# GJA1 (Gap junction alpha-1 protein), Macaca fascicularis [Q4R4S7]

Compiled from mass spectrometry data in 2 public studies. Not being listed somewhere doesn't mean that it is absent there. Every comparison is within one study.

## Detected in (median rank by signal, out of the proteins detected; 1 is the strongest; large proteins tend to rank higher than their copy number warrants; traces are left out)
* spinal cord  rank 140 of 5200 (1 study)
* cerebral cortex  rank 310 of 5300 (1 study)

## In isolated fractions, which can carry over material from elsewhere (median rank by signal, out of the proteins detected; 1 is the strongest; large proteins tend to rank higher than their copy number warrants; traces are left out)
* cerebral cortex, synaptosomes  rank 440 of 7900 (1 study)